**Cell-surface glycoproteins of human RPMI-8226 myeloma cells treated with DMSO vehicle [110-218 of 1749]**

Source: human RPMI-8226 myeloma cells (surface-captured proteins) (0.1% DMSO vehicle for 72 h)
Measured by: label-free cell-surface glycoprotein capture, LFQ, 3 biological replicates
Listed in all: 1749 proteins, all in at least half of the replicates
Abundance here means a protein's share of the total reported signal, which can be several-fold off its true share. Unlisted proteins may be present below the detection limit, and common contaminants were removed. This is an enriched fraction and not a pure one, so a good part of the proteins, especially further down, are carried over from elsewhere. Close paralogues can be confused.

PHB1 (Prohibitin 1)	0.17%, annotated in: mitochondrion and nucleus
PDIA3 (Protein disulfide-isomerase A3)	0.16%, annotated in: endoplasmic reticulum and melanosome
HLA-C (HLA class I histocompatibility antigen, C alpha chain)	0.16%, annotated in: cell membrane and endoplasmic reticulum
RPLP2 (Large ribosomal subunit protein P2)	0.16%
YWHAG (14-3-3 protein gamma)	0.16%, annotated in: cytoplasm and cytosol
SPTAN1 (Spectrin alpha chain, non-erythrocytic 1)	0.16%, annotated in: cytoplasm and cytoskeleton
COPA (Coatomer subunit alpha)	0.16%, annotated in: cytoplasm and Golgi
RPS14 (Small ribosomal subunit protein uS11)	0.16%, annotated in: cytoplasm and nucleus
SNRNP200 (U5 small nuclear ribonucleoprotein 200 kDa helicase)	0.16%, annotated in: nucleus
RPL10 (Large ribosomal subunit protein uL16)	0.16%, annotated in: cytoplasm
PABPC1 (Polyadenylate-binding protein 1)	0.16%, annotated in: cytoplasm and stress granule
ACAT1 (Acetyl-CoA acetyltransferase, mitochondrial)	0.16%, annotated in: mitochondrion
H3C15 (Histone H3.2)	0.16%, annotated in: nucleus and chromosome
NCL (Nucleolin)	0.16%, annotated in: nucleus and nucleolus
PPIB (Peptidyl-prolyl cis-trans isomerase B)	0.16%, annotated in: virion and endoplasmic reticulum
RPL11 (Large ribosomal subunit protein uL5)	0.15%, annotated in: nucleus and nucleolus
RPL23 (Large ribosomal subunit protein uL14)	0.15%, annotated in: cytoplasm
SHMT2 (Serine hydroxymethyltransferase, mitochondrial)	0.15%, annotated in: mitochondrion and cytoplasm
CFL1 (Cofilin-1)	0.15%, annotated in: nucleus and cytoplasm
SSR1 (Translocon-associated protein subunit alpha)	0.15%, annotated in: endoplasmic reticulum
RPS3A (Small ribosomal subunit protein eS1)	0.15%, annotated in: cytoplasm and nucleus
RAB3GAP2 (Rab3 GTPase-activating protein non-catalytic subunit)	0.15%, annotated in: cytoplasm and endoplasmic reticulum
GOT2 (Aspartate aminotransferase, mitochondrial)	0.15%, annotated in: mitochondrion and cell membrane
DYNC1H1 (Cytoplasmic dynein 1 heavy chain 1)	0.14%, annotated in: cytoplasm and cytoskeleton
LCP1 (Plastin-2)	0.14%, annotated in: cytoplasm and cytoskeleton
SMARCA5 (SWI/SNF-related matrix-associated actin-dependent regulator of chromatin subfamily A member 5)	0.14%, annotated in: nucleus and chromosome
ATP5F1B (ATP synthase F(1) complex subunit beta, mitochondrial)	0.14%, annotated in: mitochondrion
CAD (Multifunctional protein CAD)	0.14%, annotated in: cytoplasm and nucleus
TRAP1 (Heat shock protein 75 kDa, mitochondrial)	0.14%, annotated in: mitochondrion
RPL21 (Large ribosomal subunit protein eL21)	0.14%, annotated in: cytoplasm and cytosol
DARS1 (Aspartate--tRNA ligase, cytoplasmic)	0.14%, annotated in: cytoplasm and cytosol
RPS20 (Small ribosomal subunit protein uS10)	0.14%, annotated in: cytoplasm
ATP5F1C (ATP synthase F(1) complex subunit gamma, mitochondrial)	0.14%, annotated in: mitochondrion
RPS8 (Small ribosomal subunit protein eS8)	0.14%, annotated in: cytoplasm and membrane
SLC43A3 (Equilibrative nucleobase transporter 1)	0.14%, annotated in: basolateral cell membrane
EFTUD2 (116 kDa U5 small nuclear ribonucleoprotein component)	0.14%, annotated in: nucleus
SPTBN1 (Spectrin beta chain, non-erythrocytic 1)	0.14%, annotated in: cytoplasm and cytoskeleton
PHB2 (Prohibitin-2)	0.14%, annotated in: mitochondrion and cytoplasm
TRIM28 (Transcription intermediary factor 1-beta)	0.14%, annotated in: nucleus
CORO1A (Coronin-1A)	0.13%, annotated in: cytoplasm and cytoskeleton
TOP1 (DNA topoisomerase 1)	0.13%, annotated in: nucleus and nucleolus
VCP (Transitional endoplasmic reticulum ATPase)	0.13%, annotated in: cytoplasm and cytosol
RPL28 (Large ribosomal subunit protein eL28)	0.13%, annotated in: cytoplasm
HNRNPH1 (Heterogeneous nuclear ribonucleoprotein H)	0.13%, annotated in: nucleus and nucleoplasm
RPL17 (Large ribosomal subunit protein uL22)	0.13%, annotated in: cytoplasm
DDX5 (Probable ATP-dependent RNA helicase DDX5)	0.13%, annotated in: nucleus and nucleolus
HNRNPK (Heterogeneous nuclear ribonucleoprotein K)	0.13%, annotated in: cytoplasm and nucleus
RPL19 (Large ribosomal subunit protein eL19)	0.13%, annotated in: cytoplasm
LMAN2 (Vesicular integral-membrane protein VIP36)	0.13%, annotated in: endoplasmic reticulum and Golgi
VDAC2 (Non-selective voltage-gated ion channel VDAC2)	0.13%, annotated in: mitochondrion and membrane
CD44 (CD44 antigen)	0.13%, annotated in: cell membrane and cell projection
NOP56 (Nucleolar protein 56)	0.13%, annotated in: nucleus and nucleolus
MPZL1 (Myelin protein zero-like protein 1)	0.12%, annotated in: membrane
PGK1 (Phosphoglycerate kinase 1)	0.12%, annotated in: cytoplasm and cytosol
GAPDH (Glyceraldehyde-3-phosphate dehydrogenase)	0.12%, annotated in: cytoplasm and cytosol
TPM3 (Tropomyosin alpha-3 chain)	0.12%, annotated in: cytoplasm and cytoskeleton
ACO2 (Aconitate hydratase, mitochondrial)	0.12%, annotated in: mitochondrion
RAC2 (Ras-related C3 botulinum toxin substrate 2)	0.12%, annotated in: cytoplasm
DKC1 (H/ACA ribonucleoprotein complex subunit DKC1)	0.12%, annotated in: nucleus and nucleolus
CCT3 (T-complex protein 1 subunit gamma)	0.12%, annotated in: cytoplasm
ARHGEF2 (Rho guanine nucleotide exchange factor 2)	0.12%, annotated in: cytoplasm and cytoskeleton
FLNA (Filamin-A)	0.12%, annotated in: cytoplasm and cell cortex
TCP1 (T-complex protein 1 subunit alpha)	0.12%, annotated in: cytoplasm and cytosol
GCN1 (Stalled ribosome sensor GCN1)	0.12%, annotated in: cytoplasm
PLEC (Plectin)	0.11%, annotated in: cytoplasm and cytoskeleton
PRDX4 (Peroxiredoxin-4)	0.11%, annotated in: cytoplasm and endoplasmic reticulum
RPL18 (Large ribosomal subunit protein eL18)	0.11%, annotated in: cytoplasm and cytosol
CADM1 (Cell adhesion molecule 1)	0.11%, annotated in: cell membrane and synapse
H1-2 (Histone H1.2)	0.11%, annotated in: nucleus and chromosome
STT3A (Dolichyl-diphosphooligosaccharide--protein glycosyltransferase subunit STT3A)	0.11%, annotated in: endoplasmic reticulum
F11R (Junctional adhesion molecule A)	0.11%, annotated in: cell junction and tight junction
HSPA1B/HSPA1A (Heat shock 70 kDa protein 1B)	0.11%, annotated in: cytoplasm and cytoskeleton
NME1 (Nucleoside diphosphate kinase A)	0.11%, annotated in: cytoplasm and nucleus
HSPB1 (Heat shock protein beta-1)	0.11%, annotated in: cytoplasm and nucleus
SNRPD1 (Small nuclear ribonucleoprotein Sm D1)	0.11%, annotated in: cytoplasm and cytosol
RRBP1 (Ribosome-binding protein 1)	0.11%, annotated in: endoplasmic reticulum
THRAP3 (Thyroid hormone receptor-associated protein 3)	0.11%, annotated in: nucleus and nucleoplasm
MATR3 (Matrin-3)	0.11%, annotated in: nucleus
NOP58 (Nucleolar protein 58)	0.11%, annotated in: nucleus and nucleolus
DHX15 (ATP-dependent RNA helicase DHX15)	0.11%, annotated in: nucleus and nucleolus
RPL15 (Large ribosomal subunit protein eL15)	0.1%, annotated in: cytoplasm
DHX9 (ATP-dependent RNA helicase A)	0.1%, annotated in: nucleus and nucleoplasm
MARS1 (Methionine--tRNA ligase, cytoplasmic)	0.1%, annotated in: cytoplasm and cytosol
COPB1 (Coatomer subunit beta)	0.1%, annotated in: cytoplasm and Golgi
USP7 (Ubiquitin carboxyl-terminal hydrolase 7)	0.1%, annotated in: nucleus and cytoplasm
SCARB1 (Scavenger receptor class B member 1)	0.1%, annotated in: cell membrane and membrane
HNRNPM (Heterogeneous nuclear ribonucleoprotein M)	0.099%, annotated in: nucleus and nucleolus
RPL3 (Large ribosomal subunit protein uL3)	0.098%, annotated in: nucleus and nucleolus
CALR (Calreticulin)	0.098%, annotated in: endoplasmic reticulum and cytoplasm
MCM6 (DNA replication licensing factor MCM6)	0.098%, annotated in: nucleus and chromosome
PCCB (Propionyl-CoA carboxylase beta chain, mitochondrial)	0.098%, annotated in: mitochondrion
CCDC47 (PAT complex subunit CCDC47)	0.098%, annotated in: endoplasmic reticulum and rough endoplasmic reticulum membrane
RPS27 (Small ribosomal subunit protein eS27)	0.096%, annotated in: cytoplasm and nucleus
MAN2A1 (Alpha-mannosidase 2)	0.096%, annotated in: Golgi
TLN1 (Talin-1)	0.093%, annotated in: cell projection and ruffle membrane
EVI2B (Protein EVI2B)	0.093%, annotated in: membrane
RPL5 (Large ribosomal subunit protein uL18)	0.093%, annotated in: cytoplasm and nucleus
CCT8 (T-complex protein 1 subunit theta)	0.092%, annotated in: cytoplasm and cytoskeleton
LRRC8D (Volume-regulated anion channel subunit LRRC8D)	0.092%, annotated in: cell membrane and endoplasmic reticulum
ENO1 (Alpha-enolase)	0.092%, annotated in: cytoplasm and cell membrane
RPL8 (Large ribosomal subunit protein uL2)	0.091%, annotated in: cytoplasm
PRKCSH (Glucosidase 2 subunit beta)	0.09%, annotated in: endoplasmic reticulum
IFI16 (Gamma-interferon-inducible protein 16)	0.09%, annotated in: nucleus and cytoplasm
ICAM2 (Intercellular adhesion molecule 2)	0.089%, annotated in: membrane and cell projection
GARS1 (Glycine--tRNA ligase)	0.088%, annotated in: cytoplasm and cell projection
TECR (Very-long-chain enoyl-CoA reductase)	0.088%, annotated in: endoplasmic reticulum
COX5A (Cytochrome c oxidase subunit 5A, mitochondrial)	0.088%, annotated in: mitochondrion
CCT4 (T-complex protein 1 subunit delta)	0.088%, annotated in: cytoplasm and melanosome
SLC4A2 (Anion exchange protein 2)	0.088%, annotated in: apical cell membrane and basolateral cell membrane